Title: MRPS24 (mitochondrial ribosomal protein S24), Sus scrofa

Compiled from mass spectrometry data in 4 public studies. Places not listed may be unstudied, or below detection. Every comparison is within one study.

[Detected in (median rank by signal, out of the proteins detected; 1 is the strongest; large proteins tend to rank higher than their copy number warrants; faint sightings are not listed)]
heart left ventricle: no. 1900 of 3500 (1 study)
right ventricle: no. 2300 of 5000 (1 study)
left ventricle: no. 2500 of 5000 (1 study)
pancreatic ductal organoids: no. 3400 of 8300 (1 study)
right atrium: no. 3300 of 5200 (1 study)
left atrium: no. 3400 of 5200 (1 study)
pancreas: no. 4500 of 6900 (1 study)